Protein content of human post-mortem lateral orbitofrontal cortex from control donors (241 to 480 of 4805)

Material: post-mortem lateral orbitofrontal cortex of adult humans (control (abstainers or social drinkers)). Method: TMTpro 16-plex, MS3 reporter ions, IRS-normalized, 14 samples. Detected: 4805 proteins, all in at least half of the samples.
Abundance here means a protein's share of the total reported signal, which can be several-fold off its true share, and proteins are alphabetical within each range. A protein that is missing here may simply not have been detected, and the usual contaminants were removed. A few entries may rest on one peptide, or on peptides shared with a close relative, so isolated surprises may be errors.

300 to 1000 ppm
* AARS1, Alanine--tRNA ligase, cytoplasmic
* ACAT1, Acetyl-CoA acetyltransferase, mitochondrial
* ACLY, ATP-citrate synthase
* ACOT7, Cytosolic acyl coenzyme A thioester hydrolase
* ACTN2, Alpha-actinin-2
* ACTN4, Alpha-actinin-4
* ACTR2, Actin-related protein 2
* ADH5, Alcohol dehydrogenase class-3
* AHNAK, Neuroblast differentiation-associated protein AHNAK
* AK1, Adenylate kinase isoenzyme 1
* AKAP12, A-kinase anchor protein 12
* AKR1B1, Aldo-keto reductase family 1 member B1
* ALDH1L1, Cytosolic 10-formyltetrahydrofolate dehydrogenase
* ALDH4A1, Delta-1-pyrroline-5-carboxylate dehydrogenase, mitochondrial
* ALDH7A1, Alpha-aminoadipic semialdehyde dehydrogenase
* ALDH9A1, 4-trimethylaminobutyraldehyde dehydrogenase
* ANXA5, Annexin A5
* AP2S1, AP-2 complex subunit sigma
* AP3B2, AP-3 complex subunit beta-2
* APOA1, Apolipoprotein A-I
* ARF3, ADP-ribosylation factor 3
* ARHGDIA, Rho GDP-dissociation inhibitor 1
* ARPC2, Actin-related protein 2/3 complex subunit 2
* ATL1, Atlastin-1
* ATP5F1D, ATP synthase F(1) complex subunit delta, mitochondrial
* ATP5IF1, ATPase inhibitor, mitochondrial
* ATP5ME, ATP synthase F(0) complex subunit e, mitochondrial
* ATP5MG, ATP synthase F(0) complex subunit g, mitochondrial
* ATP5PB, ATP synthase peripheral stalk subunit b, mitochondrial
* ATP6V1G2, V-type proton ATPase subunit G 2
* ATP6V1H, V-type proton ATPase subunit H
* ATP8A1, Phospholipid-transporting ATPase IA
* BAIAP2, BAR/IMD domain-containing adapter protein 2
* BIN1, Myc box-dependent-interacting protein 1
* BSN, Protein bassoon
* C1QBP, Complement component 1 Q subcomponent-binding protein, mitochondrial
* CA2, Carbonic anhydrase 2
* CACNA2D1, Voltage-dependent calcium channel subunit alpha-2/delta-1
* CADM2, Cell adhesion molecule 2
* CADM3, Cell adhesion molecule 3
* CADPS, Calcium-dependent secretion activator 1
* CALR, Calreticulin
* CAMK2G, Calcium/calmodulin-dependent protein kinase type II subunit gamma
* CAMKV, CaM kinase-like vesicle-associated protein
* CANX, Calnexin
* CAP1, Adenylyl cyclase-associated protein 1
* CAP2, Adenylyl cyclase-associated protein 2
* CAPZB, F-actin-capping protein subunit beta
* CBR1, Carbonyl reductase [NADPH] 1
* CCT3, T-complex protein 1 subunit gamma
* CCT6A, T-complex protein 1 subunit zeta
* CCT7, T-complex protein 1 subunit eta
* CD9, CD9 antigen
* CDC42, Cell division control protein 42 homolog
* CEND1, Cell cycle exit and neuronal differentiation protein 1
* CLTB, Clathrin light chain B
* CNDP2, Cytosolic non-specific dipeptidase
* CNTNAP1, Contactin-associated protein 1
* COX5A, Cytochrome c oxidase subunit 5A, mitochondrial
* COX6B1, Cytochrome c oxidase subunit 6B1
* COX7C, Cytochrome c oxidase subunit 7C, mitochondrial
* CRYAB, Alpha-crystallin B chain
* CSRP1, Cysteine and glycine-rich protein 1
* CSTB, Cystatin-B
* CTNNA2, Catenin alpha-2
* CYRIB, CYFIP-related Rac1 interactor B
* DBN1, Drebrin
* DCLK1, Serine/threonine-protein kinase DCLK1
* DCTN1, Dynactin subunit 1
* DCTN2, Dynactin subunit 2
* DLST, Dihydrolipoyllysine-residue succinyltransferase component of 2-oxoglutarate dehydrogenase complex, mitochondrial
* DMTN, Dematin
* DMXL2, DmX-like protein 2
* DNM1L, Dynamin-1-like protein
* DPYSL4, Dihydropyrimidinase-related protein 4
* DYNLL1, Dynein light chain 1, cytoplasmic
* DYNLL2, Dynein light chain 2, cytoplasmic
* ECHS1, Enoyl-CoA hydratase, mitochondrial
* EEF1A1, Elongation factor 1-alpha 1
* EEF1A2, Elongation factor 1-alpha 2
* EEF1G, Elongation factor 1-gamma
* EEF2, Elongation factor 2
* EFHD2, EF-hand domain-containing protein D2
* ESD, S-formylglutathione hydrolase
* ETFB, Electron transfer flavoprotein subunit beta
* EZR, Ezrin
* FABP3, Fatty acid-binding protein, heart
* FARSB, Phenylalanine--tRNA ligase beta subunit
* FASN, Fatty acid synthase
* FBXO2, F-box only protein 2
* FKBP4, Peptidyl-prolyl cis-trans isomerase FKBP4
* FLOT1, Flotillin-1
* FLOT2, Flotillin-2
* GANAB, Neutral alpha-glucosidase AB
* GARS1, Glycine--tRNA ligase
* GDAP1, Ganglioside-induced differentiation-associated protein 1
* GDI2, Rab GDP dissociation inhibitor beta
* GLOD4, Glyoxalase domain-containing protein 4
* GNAI2, Guanine nucleotide-binding protein G(i) subunit alpha-2
* GNAZ, Guanine nucleotide-binding protein G(z) subunit alpha
* GNB2, Guanine nucleotide-binding protein G(I)/G(S)/G(T) subunit beta-2
* GPD2, Glycerol-3-phosphate dehydrogenase, mitochondrial
* GPM6B, Neuronal membrane glycoprotein M6-b
* GPX4, Phospholipid hydroperoxide glutathione peroxidase GPX4
* GSN, Gelsolin
* GSTM3, Glutathione S-transferase Mu 3
* GSTO1, Glutathione S-transferase omega-1
* GSTP1, Glutathione S-transferase P
* H2BC12, Histone H2B type 1-K
* HADHA, Trifunctional enzyme subunit alpha, mitochondrial
* HADHB, Trifunctional enzyme subunit beta, mitochondrial
* HAGH, Hydroxyacylglutathione hydrolase, mitochondrial
* HBD, Hemoglobin subunit delta
* HINT1, Adenosine 5'-monophosphoramidase HINT1
* HNRNPA2B1, Heterogeneous nuclear ribonucleoproteins A2/B1
* HNRNPK, Heterogeneous nuclear ribonucleoprotein K
* HNRNPU, Heterogeneous nuclear ribonucleoprotein U
* HP, Haptoglobin
* HPRT1, Hypoxanthine-guanine phosphoribosyltransferase
* HSP90B1, Endoplasmin
* IDH3A, Isocitrate dehydrogenase [NAD] subunit alpha, mitochondrial
* IDH3B, Isocitrate dehydrogenase [NAD] subunit beta, mitochondrial
* LASP1, LIM and SH3 domain protein 1
* LETM1, Mitochondrial proton/calcium exchanger protein
* LMNA, Prelamin-A/C
* LRPPRC, Leucine-rich PPR motif-containing protein, mitochondrial
* LSAMP, Limbic system-associated membrane protein
* LY6H, Lymphocyte antigen 6H
* MACF1, Microtubule-actin cross-linking factor 1, isoforms 1/2/3/4/5
* MAOB, Amine oxidase [flavin-containing] B
* MAPK1, Mitogen-activated protein kinase 1
* MAPRE2, Microtubule-associated protein RP/EB family member 2
* MARCKS, Myristoylated alanine-rich C-kinase substrate
* ME3, NADP-dependent malic enzyme, mitochondrial
* MOG, Myelin-oligodendrocyte glycoprotein
* MYH9, Myosin-9
* NAPA, Alpha-soluble NSF attachment protein
* NAPG, Gamma-soluble NSF attachment protein
* NCAM2, Neural cell adhesion molecule 2
* NCAN, Neurocan core protein
* NCDN, Neurochondrin
* NCKAP1, Nck-associated protein 1
* NCL, Nucleolin
* NDRG2, Protein NDRG2
* NDUFA10, NADH dehydrogenase [ubiquinone] 1 alpha subcomplex subunit 10, mitochondrial
* NDUFA13, NADH dehydrogenase [ubiquinone] 1 alpha subcomplex subunit 13
* NDUFA5, NADH dehydrogenase [ubiquinone] 1 alpha subcomplex subunit 5
* NDUFA9, NADH dehydrogenase [ubiquinone] 1 alpha subcomplex subunit 9, mitochondrial
* NDUFB10, NADH dehydrogenase [ubiquinone] 1 beta subcomplex subunit 10
* NDUFB11, NADH dehydrogenase [ubiquinone] 1 beta subcomplex subunit 11, mitochondrial
* NDUFB5, NADH dehydrogenase [ubiquinone] 1 beta subcomplex subunit 5, mitochondrial
* NDUFS3, NADH dehydrogenase [ubiquinone] iron-sulfur protein 3, mitochondrial
* NDUFV1, NADH dehydrogenase [ubiquinone] flavoprotein 1, mitochondrial
* NDUFV2, NADH dehydrogenase [ubiquinone] flavoprotein 2, mitochondrial
* NEGR1, Neuronal growth regulator 1
* NIPSNAP2, Protein NipSnap homolog 2
* NME1, Nucleoside diphosphate kinase A
* NPTN, Neuroplastin
* OGDH, 2-oxoglutarate dehydrogenase complex component E1
* OGDHL, 2-oxoglutarate dehydrogenase-like, mitochondrial
* OLA1, Obg-like ATPase 1
* OPCML, Opioid-binding protein/cell adhesion molecule
* OTUB1, Ubiquitin thioesterase OTUB1
* OXR1, Oxidation resistance protein 1
* P4HB, Protein disulfide-isomerase
* PAFAH1B1, Platelet-activating factor acetylhydrolase IB subunit beta
* PALM, Paralemmin-1
* PCSK1N, ProSAAS
* PDCD6IP, Programmed cell death 6-interacting protein
* PFN1, Profilin-1
* PFN2, Profilin-2
* PGAM1, Phosphoglycerate mutase 1
* PGD, 6-phosphogluconate dehydrogenase, decarboxylating
* PGM1, Phosphoglucomutase-1
* PHGDH, D-3-phosphoglycerate dehydrogenase
* PHYHIP, Phytanoyl-CoA hydroxylase-interacting protein
* PPP3CA, Protein phosphatase 3 catalytic subunit alpha
* PREP, Prolyl endopeptidase
* PRKAR2B, cAMP-dependent protein kinase type II-beta regulatory subunit
* PRKCB, Protein kinase C beta type
* PRXL2A, Peroxiredoxin-like 2A
* PSAT1, Phosphoserine aminotransferase
* PYGM, Glycogen phosphorylase, muscle form
* RAB11B, Ras-related protein Rab-11B
* RAB3C, Ras-related protein Rab-3C
* RAB7A, Ras-related protein Rab-7a
* RAN, GTP-binding nuclear protein Ran
* RAP1GDS1, Rap1 GTPase-GDP dissociation stimulator 1
* RPH3A, Rabphilin-3A
* RTN3, Reticulon-3
* S100A1, Protein S100-A1
* S100A13, Protein S100-A13
* S100B, Protein S100-B
* SCAMP5, Secretory carrier-associated membrane protein 5
* SDHA, Succinate dehydrogenase [ubiquinone] flavoprotein subunit, mitochondrial
* SELENBP1, Methanethiol oxidase
* SEPTIN11, Septin-11
* SEPTIN2, Septin-2
* SEPTIN8, Septin-8
* SEPTIN9, Septin-9
* SFXN1, Sideroflexin-1
* SH3GL2, Endophilin-A1
* SH3GLB2, Endophilin-B2
* SLC17A7, Vesicular glutamate transporter 1
* SLC1A3, Excitatory amino acid transporter 1
* SLC25A4, ADP/ATP translocase 1
* SLC25A5, ADP/ATP translocase 2
* SLC25A6, ADP/ATP translocase 3
* SLC3A2, Amino acid transporter heavy chain SLC3A2
* SLC8A2, Sodium/calcium exchanger 2
* SOD2, Superoxide dismutase [Mn], mitochondrial
* SRI, Sorcin
* ST13, Hsc70-interacting protein
* SUCLG1, Succinate--CoA ligase [ADP/GDP-forming] subunit alpha, mitochondrial
* SV2B, Synaptic vesicle glycoprotein 2B
* SYNE1, Nesprin-1
* SYNGAP1, Ras/Rap GTPase-activating protein SynGAP
* SYNGR3, Synaptogyrin-3
* TALDO1, Transaldolase
* TCP1, T-complex protein 1 subunit alpha
* TLN2, Talin-2
* TMOD2, Tropomodulin-2
* TOMM70, Mitochondrial import receptor subunit TOM70
* TPM1, Tropomyosin alpha-1 chain
* TPM4, Tropomyosin alpha-4 chain
* TPT1, Translationally-controlled tumor protein
* TUBB, Tubulin beta chain
* UGP2, UTP--glucose-1-phosphate uridylyltransferase
* UQCRB, Cytochrome b-c1 complex subunit 7
* UQCRFS1, Cytochrome b-c1 complex subunit Rieske, mitochondrial
* UQCRH, Cytochrome b-c1 complex subunit 6, mitochondrial
* UQCRQ, Cytochrome b-c1 complex subunit 8
* USP5, Ubiquitin carboxyl-terminal hydrolase 5
* VAMP2, Vesicle-associated membrane protein 2
* VAPA, Vesicle-associated membrane protein-associated protein A
* VCAN, Versican core protein
* VDAC3, Non-selective voltage-gated ion channel VDAC3
* VPS35, Vacuolar protein sorting-associated protein 35
* WDR1, WD repeat-containing protein 1
* YWHAB, 14-3-3 protein beta/alpha